== Whole-body proteome of young adult Caenorhabditis elegans fed heat-killed E. coli OP50 (rows 1–349 of 1047) ==

Wild-type N2 Caenorhabditis elegans were synchronized, raised to the L4 stage and then fed heat-killed Escherichia coli OP50, the standard laboratory food, for 24 hours at 20 °C before whole worms were lysed for protein analysis. This diet served as the reference condition in a study of whether a heat-killed lactic acid bacterium, Levilactobacillus brevis, extends lifespan and healthy ageing by dampening insulin signalling.

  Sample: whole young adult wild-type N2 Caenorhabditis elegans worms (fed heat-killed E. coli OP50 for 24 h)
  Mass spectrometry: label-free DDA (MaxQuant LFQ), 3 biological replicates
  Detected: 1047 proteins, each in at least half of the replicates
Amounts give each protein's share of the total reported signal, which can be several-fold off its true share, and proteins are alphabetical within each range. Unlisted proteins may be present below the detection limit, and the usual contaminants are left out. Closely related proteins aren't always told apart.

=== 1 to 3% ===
  act-4 Actin-4
  ahcy-1 Adenosylhomocysteinase
  aldo-2 Fructose-bisphosphate aldolase 2
  cyn-7 Peptidyl-prolyl cis-trans isomerase 7
  dct-16 DAF-16/FOXO Controlled, germline Tumor affecting
  eef-2 Elongation factor 2
  enol-1 Enolase
  F46H5.3 Probable arginine kinase F46H5.3
  his-1 Histone H4
  mdh-1 Malate dehydrogenase, cytoplasmic
  ndk-1 Nucleoside diphosphate kinase
  pud-1.2 Up-regulated in Daf-2 domain-containing protein
  vit-2 Vitellogenin-2
  vit-6 Vitellogenin-6

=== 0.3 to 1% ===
  acbp-1 Acyl-CoA-binding protein homolog 1
  act-5 Actin
  adh-1 Alcohol dehydrogenase 1
  adk-1 Adenosine kinase
  aldo-1 Fructose-bisphosphate aldolase 1
  alh-1 Aldehyde dehydrogenase domain-containing protein
  alh-8 Probable methylmalonate-semialdehyde/malonate-semialdehyde dehydrogenase [acylating], mitochondrial
  ant-1.1 ADP/ATP translocase
  asp-1 Aspartic protease 1
  CELE_F44E5.4 Heat shock protein 70
  cmd-1 Calmodulin
  cpn-3 Calponin-homology (CH) domain-containing protein
  crt-1 Calreticulin
  cts-1 Probable citrate synthase, mitochondrial
  eef-1A.1 Elongation factor 1-alpha
  far-1 Fatty-acid and retinol-binding protein 1
  far-2 Fatty-acid and retinol-binding protein 2
  ftn-2 Ferritin
  ftt-2 14-3-3-like protein 2
  gdh-1 Glutamate dehydrogenase
  got-2.2 Aspartate aminotransferase
  gpd-3/gpd-2 Glyceraldehyde-3-phosphate dehydrogenase 3
  gst-1 Glutathione S-transferase P
  gst-7 Probable glutathione S-transferase 7
  his-11/his-4/his-48/… Histone H2B 1
  his-3 Histone H2A
  hsp-1 Heat shock protein hsp-1
  hsp-6 Heat shock protein hsp-6
  hsp-60 Chaperonin homolog Hsp-60, mitochondrial
  hsp-90 Heat shock protein 90
  icl-1 Bifunctional glyoxylate cycle protein
  idh-1 Isocitrate dehydrogenase
  iff-1 Eukaryotic translation initiation factor 5A-1
  lbp-2 Fatty acid-binding protein homolog 2
  lbp-9 Fatty acid-binding protein homolog 9
  mlc-3 Myosin, essential light chain
  msp-3 Major sperm protein 3
  npa-1 Nematode polyprotein allergen related, post-translationnally cleaved, the diverse 14.5 kDa cleavage products bind lipids and retinol (164.6 kD) (Npa-1)
  par-5 14-3-3-like protein 1
  pck-2 Phosphoenolpyruvate carboxykinase [GTP]
  pdi-2 Protein disulfide-isomerase 2
  prdx-2 Peroxiredoxin prdx-2
  pyp-1 Inorganic pyrophosphatase 1
  rpl-10a Large ribosomal subunit protein uL1
  rpl-12 Large ribosomal subunit protein uL11
  rpl-7 Large ribosomal subunit protein uL30
  rplp-1 Large ribosomal subunit protein P1
  rplp-2.1 Large ribosomal subunit protein P2
  rplp-2.2 Large ribosomal subunit protein P2
  rps-12 Small ribosomal subunit protein eS12
  rps-3 Small ribosomal subunit protein uS3
  rps-5 Small ribosomal subunit protein uS7
  sip-1 Stress-induced protein 1
  srlf-1 SXP/RAL-2 family protein Ani s 5-like cation-binding domain-containing protein
  tba-2 Tubulin alpha-2 chain
  tbb-2 Tubulin beta-2 chain
  tct-1 Translationally-controlled tumor protein homolog
  tpi-1 Triosephosphate isomerase
  vha-12 V-type proton ATPase subunit B 1
  vha-13 V-type proton ATPase catalytic subunit A
  vit-5 Vitellogenin-5

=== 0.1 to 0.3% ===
  acer-1 Acetyl-CoA hydrolase
  aco-2 Probable aconitate hydratase, mitochondrial
  acp-6 Histidine phosphatase family protein
  adss-1 Adenylosuccinate synthetase
  alh-9 Putative aldehyde dehydrogenase family 7 member A1 homolog
  anc-1 Nuclear anchorage protein 1
  arf-1 ADP-ribosylation factor 1-like 2
  asp-3 Aspartic protease 3
  asp-5 Peptidase A1 domain-containing protein
  asp-6 Aspartic protease 6
  atp-1 ATP synthase subunit alpha, mitochondrial
  atp-2 ATP synthase subunit beta, mitochondrial
  C07D8.6 NADP-dependent oxidoreductase domain-containing protein
  C32D5.8 protein-disulfide reductase
  C32F10.8 alanine transaminase
  C35B1.5 Thioredoxin domain-containing protein
  CELE_R05H5.3 protein-disulfide reductase
  CELE_R102.2 DUF4440 domain-containing protein
  CELE_T02G5.7 Acetyl-CoA C-acetyltransferase
  CELE_T19B10.2 DUF19 domain-containing protein
  CELE_Y105C5B.5 DUF4440 domain-containing protein
  CELE_Y69E1A.5 Phosphatidylethanolamine-binding protein
  CELE_ZC247.1 63 kDa sperm flagellar membrane protein
  chdp-1 Calponin homology domain-containing protein
  cpg-2 Chondroitin proteoglycan-2
  cri-3 Conserved regulator of innate immunity protein 3
  ctl-2 Peroxisomal catalase 1
  cyn-3 Peptidyl-prolyl cis-trans isomerase 3
  dct-18 DAF-16/FOXO Controlled, germline Tumor affecting
  dim-1 Disorganized muscle protein 1
  dlat-1 Dihydrolipoyllysine-residue acetyltransferase component of pyruvate dehydrogenase complex, mitochondrial
  dld-1 Dihydrolipoyl dehydrogenase, mitochondrial
  eat-6 Sodium/potassium-transporting ATPase subunit alpha
  eef-1B.2 Probable elongation factor 1-beta/1-delta 2
  eef-1G Probable elongation factor 1-gamma
  F37C4.5 Protein F37C4.5
  F53E2.2 Actin-depolymerizing factor 1, isoforms a/b
  fkb-2 Peptidyl-prolyl cis-trans isomerase
  gdi-1 Rab GDP dissociation inhibitor
  got-1.2 Aspartate aminotransferase, cytoplasmic
  gpd-4 Glyceraldehyde-3-phosphate dehydrogenase 4
  gpi-1 Glucose-6-phosphate isomerase
  gsr-1 Glutathione reductase, mitochondrial
  gst-27 glutathione transferase
  gta-1 Probable 4-aminobutyrate aminotransferase, mitochondrial
  hel-1 Spliceosome RNA helicase DDX39B homolog
  hpd-1 4-hydroxyphenylpyruvate dioxygenase
  hsp-110 Heat shock protein 110
  hsp-3 Heat shock 70 kDa protein C
  icd-1 Transcription factor BTF3 homolog
  idha-1 Probable isocitrate dehydrogenase [NAD] subunit alpha, mitochondrial
  imb-3 Importin N-terminal domain-containing protein
  inf-1 Eukaryotic initiation factor 4A
  lap-2 Putative aminopeptidase W07G4.4
  lbp-5 Fatty acid-binding protein homolog 5
  lec-1 32 kDa beta-galactoside-binding lectin
  lec-2 32 kDa GBP
  lec-8 Probable galaptin lec-8
  lec-9 Galectin
  let-70 Ubiquitin-conjugating enzyme E2 2
  lev-11 Tropomyosin isoforms a/b/d/f
  lmn-1 Lamin-1
  lys-4 LYSozyme
  mel-32 Serine hydroxymethyltransferase
  mlc-1 Myosin regulatory light chain 1
  msra-1 peptide-methionine (S)-S-oxide reductase
  nap-1 Nucleosome assembly protein 1-like 1
  ogdh-1 2-oxoglutarate dehydrogenase, mitochondrial
  pam-1 Puromycin-sensitive aminopeptidase
  pas-4 Proteasome subunit alpha type-7
  pas-5 Proteasome subunit alpha type-5
  pas-7 Proteasome subunit alpha type-3
  pbs-7 Proteasome subunit beta
  pck-1 Phosphoenolpyruvate carboxykinase [GTP]
  pdha-1 Probable pyruvate dehydrogenase E1 component subunit alpha, mitochondrial
  pdi-1 Protein disulfide-isomerase 1
  pdi-3 Protein disulfide-isomerase
  pdi-6 Protein disulfide-isomerase A6 homolog
  pfn-1 Profilin-1
  pfn-2 Profilin-2
  pgk-1 Probable phosphoglycerate kinase
  phdh-1 D-3-phosphoglycerate dehydrogenase
  plst-1 Calponin-homology (CH) domain-containing protein
  pmt-2 Phosphoethanolamine N-methyltransferase 2
  prdx-3 Probable peroxiredoxin prdx-3
  pud-2.1 Up-regulated in Daf-2 domain-containing protein
  Q86NC1 Alpha-1,4 glucan phosphorylase
  rack-1 Small ribosomal subunit protein RACK1
  rbm-3.2 RRM domain-containing protein
  rpl-10L Large ribosomal subunit protein uL16
  rpl-11.1/rpl-11.2 Large ribosomal subunit protein uL5A
  rpl-13 Large ribosomal subunit protein eL13
  rpl-15 Large ribosomal subunit protein eL15
  rpl-22 Large ribosomal subunit protein eL22
  rpl-23 Large ribosomal subunit protein uL14
  rpl-27a Large ribosomal subunit protein uL15
  rpl-3 Large ribosomal subunit protein uL3
  rpl-36 Large ribosomal subunit protein eL36
  rpl-4 Large ribosomal subunit protein uL4
  rpl-5 Large ribosomal subunit protein uL18
  rpl-6 Large ribosomal subunit protein eL6
  rpl-9 Large ribosomal subunit protein uL6
  rplp-0 Large ribosomal subunit protein uL10
  rpn-1 26S proteasome non-ATPase regulatory subunit 2
  rps-0 Small ribosomal subunit protein uS2
  rps-10 Plectin/eS10 N-terminal domain-containing protein
  rps-11 Small ribosomal subunit protein uS17
  rps-15 Small ribosomal subunit protein uS19
  rps-16 Small ribosomal subunit protein uS9
  rps-17 Small ribosomal subunit protein eS17
  rps-18 Small ribosomal subunit protein uS13
  rps-23 Small ribosomal subunit protein uS12
  rps-3A Small ribosomal subunit protein eS1
  rps-4 Small ribosomal subunit protein eS4
  sams-1 Probable S-adenosylmethionine synthase 1
  sod-1 Superoxide dismutase [Cu-Zn]
  spp-5 Saposin B-type domain-containing protein
  T19H12.2 Acidic leucine-rich nuclear phosphoprotein 32-related protein 2
  T28D9.1 Uncharacterized protein T28D9.1
  tald-1 Transaldolase
  tfg-1 Protein tfg-1
  tps-1 Alpha,alpha-trehalose-phosphate synthase [UDP-forming] 1
  ttr-16 Transthyretin-like protein 16
  ttr-51 Transthyretin-like family protein
  uba-1 E1 ubiquitin-activating enzyme
  ubq-2/ubq-1 Ubiquitin-ribosomal protein eL40 fusion protein
  ule-4 UPF0375 protein ule-4
  unc-15 Paramyosin
  unc-54 Myosin-4
  vdac-1 Probable voltage-dependent anion-selective channel
  vha-11 V-type proton ATPase subunit C
  vha-15 Probable V-type proton ATPase subunit H 2
  vha-8 V-type proton ATPase subunit E
  vha-9 Probable V-type proton ATPase subunit F
  zig-12 Ig-like domain-containing protein

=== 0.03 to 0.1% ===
  acaa-2 3-ketoacyl-CoA thiolase, mitochondrial
  acbp-3 Acyl-CoA-binding protein homolog 3
  aco-1 Cytoplasmic aconitate hydratase
  acs-11 Fatty Acid CoA Synthetase family
  alh-12 Aldehyde dehydrogenase domain-containing protein
  alh-3 10-formyltetrahydrofolate dehydrogenase
  app-1 Xaa-Pro aminopeptidase app-1
  asp-14 Peptidase A1 domain-containing protein
  asp-4 Aspartic protease 4
  B0272.3 Probable 3-hydroxyacyl-CoA dehydrogenase B0272.3
  bcf-1 Bacterial colonization factor
  C02D5.4 Glutathione S-transferase omega
  C23G10.2 RutC family protein C23G10.2
  calu-1 Reticulocalbin-3
  cct-1 T-complex protein 1 subunit alpha
  cct-4 T-complex protein 1 subunit delta
  cdc-48.2 Transitional endoplasmic reticulum ATPase homolog 2
  CELE_E04F6.8 Cuticle protein
  CELE_F45D11.15 B30.2/SPRY domain-containing protein
  CELE_F59B1.2 Secreted protein
  CELE_K07E3.4 formate--tetrahydrofolate ligase
  CELE_M02H5.8 30S ribosomal protein S15
  CELE_R06C1.4 RRM domain-containing protein
  CELE_T13F3.6 T20D4.11-like domain-containing protein
  CELE_W08E12.7 Peptidase M24 domain-containing protein
  CELE_W10C8.5 arginine kinase
  CELE_Y39G8B.1 NADP-dependent oxidoreductase domain-containing protein
  cey-1 CSD domain-containing protein
  cgh-1 ATP-dependent RNA helicase cgh-1
  chc-1 Probable clathrin heavy chain 1
  copb-1 Coatomer subunit beta
  cpi-1 Cystatin cpi-1
  cpr-6 Cathepsin B-like cysteine proteinase 6
  cpr-9 Peptidase C1A papain C-terminal domain-containing protein
  ctsa-1.1 Serine carboxypeptidase ctsa-1.1
  cuc-1 Copper transport protein ATOX1
  daf-41 Co-chaperone protein daf-41
  dao-2 Domain of unknown function DB domain-containing protein
  dlst-1 Dihydrolipoyllysine-residue succinyltransferase component of 2-oxoglutarate dehydrogenase complex, mitochondrial
  dnpp-1 Aspartyl aminopeptidase
  dpyd-1 Dihydropyrimidine dehydrogenase [NADP(+)]
  ech-1.2 Trifunctional enzyme subunit alpha, mitochondrial
  ech-6 Probable enoyl-CoA hydratase, mitochondrial
  eef-1B.1 Probable elongation factor 1-beta/1-delta 1
  eif-2gamma protein-synthesizing GTPase
  enpl-1 Endoplasmin homolog
  etfb-1 Electron transfer flavoprotein subunit beta
  F01G4.6 Phosphate carrier protein, mitochondrial
  F09E5.3 Putative deoxyribose-phosphate aldolase
  F40A3.3 Phosphatidylethanolamine-binding protein homolog F40A3.3
  far-6 Fatty-acid and retinol-binding protein 1
  fib-1 rRNA 2'-O-methyltransferase fibrillarin
  fkb-6 peptidylprolyl isomerase
  fum-1 Probable fumarate hydratase, mitochondrial
  gln-3 Glutamine synthetase
  gpdh-2 Probable glycerol-3-phosphate dehydrogenase 2
  gsp-2 Serine/threonine-protein phosphatase PP1-beta
  gst-26 glutathione transferase
  gst-5 Probable glutathione S-transferase 5
  gsy-1 Glycogen [starch] synthase
  hacl-1 2-hydroxyacyl-CoA lyase
  hint-1 Histidine triad nucleotide-binding protein 1
  hip-1 STI1 domain-containing protein
  hsp-12.2 Heat shock protein Hsp-12.2
  icd-2 Nascent polypeptide-associated complex subunit alpha
  iff-2 Eukaryotic translation initiation factor 5A-2
  kat-1 Acetyl-CoA acetyltransferase homolog, mitochondrial
  lap-1 Leucine aminopeptidase 1
  lbp-1 Fatty acid-binding protein homolog 1
  lbp-6 Fatty acid-binding protein homolog 6
  lea-1 Plant Late Embryo Abundant (LEA) related
  lec-5 Galectin
  marb-1 Isochorismatase domain-containing protein 1
  mca-3 Calcium-transporting ATPase
  mce-1 Methylmalonyl-CoA epimerase, mitochondrial
  mig-6 Papilin
  myo-3 Myosin-3
  nars-1 Asparagine--tRNA ligase, cytoplasmic
  ncs-2 Neuronal calcium sensor 2
  nex-1 Annexin
  O61217 Purine nucleoside phosphorylase
  pas-2 Proteasome subunit alpha type-2
  pas-3 Proteasome subunit alpha type-4
  pas-6 Proteasome subunit alpha type-1
  pbs-3 Proteasome subunit beta type-3
  pbs-4 Proteasome subunit beta type-2
  pbs-6 Proteasome subunit beta type-1
  pcca-1 Propionyl-CoA carboxylase alpha chain, mitochondrial
  pccb-1 Propionyl-CoA carboxylase beta chain, mitochondrial
  pcn-1 Proliferating cell nuclear antigen
  perm-4 PERMeable eggshell
  pes-9 Peptidase M20 dimerisation domain-containing protein
  pfn-3 Profilin-3
  pgm-2 Phosphoglucomutase-2
  phb-1 Mitochondrial prohibitin complex protein 1
  pptr-1 Serine/threonine-protein phosphatase 2A regulatory subunit pptr-1
  pud-3 5C820
  pyk-1 Pyruvate kinase
  Q5WRS4 Aminoacylase-1
  qdpr-1 Dihydropteridine reductase
  rab-1 RAB family
  ran-1 GTP-binding nuclear protein ran-1
  ran-4 Probable nuclear transport factor 2
  rars-1 Probable arginine--tRNA ligase, cytoplasmic
  rpn-2 26S proteasome non-ATPase regulatory subunit 1
  rpn-8 26S proteasome non-ATPase regulatory subunit 7
  rps-15a Ribosomal Protein, Small subunit
  rps-2 Small ribosomal subunit protein uS5
  rps-28 Small ribosomal subunit protein eS28
  rps-6 Small ribosomal subunit protein eS6
  rps-7 Small ribosomal subunit protein eS7
  rps-9 Small ribosomal subunit protein uS4
  rpt-5 26S protease regulatory subunit 6A
  sams-3/sams-4/sams-5 Probable S-adenosylmethionine synthase 3
  sca-1 Calcium-transporting ATPase
  semo-1 Methanethiol oxidase
  sgt-1 SGTA homodimerisation domain-containing protein
  skr-1 Skp1-related protein
  snr-1 Small nuclear ribonucleoprotein Sm D3
  spc-1 Spectrin alpha chain
  spp-14 Saposin B-type domain-containing protein
  spp-2 Saposin B-type domain-containing protein
  ssp-9 Sperm-specific class P protein 9/11
  sti-1 Stress-induced-phosphoprotein 1
  suca-1 Succinate--CoA ligase [ADP-forming] subunit beta, mitochondrial
  T25B9.9 6-phosphogluconate dehydrogenase, decarboxylating
  tba-1 Tubulin alpha chain
  tkt-1 transketolase
  try-14 Peptidase S1 domain-containing protein
  ubc-18 Ubiquitin-conjugating enzyme E2 ubc-18
  ubc-9 SUMO-conjugating enzyme UBC9
  ucr-1 Cytochrome b-c1 complex subunit 1, mitochondrial
  unc-22 Twitchin
  unc-60 Actin-depolymerizing factor 2, isoform c
  upb-1 Beta-ureidopropionase
  vha-10 Probable V-type proton ATPase subunit G
  vig-1 Hyaluronan/mRNA-binding protein domain-containing protein
  vit-3 Vitellogenin-3
  ZC434.8 Probable arginine kinase ZC434.8

Arginine kinase, the invertebrate counterpart of creatine kinase that buffers ATP in muscle, leads the list, alongside actin, translation elongation factors and glycolytic enzymes such as aldolase and enolase. Vitellogenins, yolk proteins made in the intestine for the oocytes, and major sperm protein from the germline reflect reproduction in a young hermaphrodite, so their levels depend strongly on the worms' exact age. The glyoxylate cycle enzyme ICL-1, which vertebrates lack, is also among the more abundant proteins.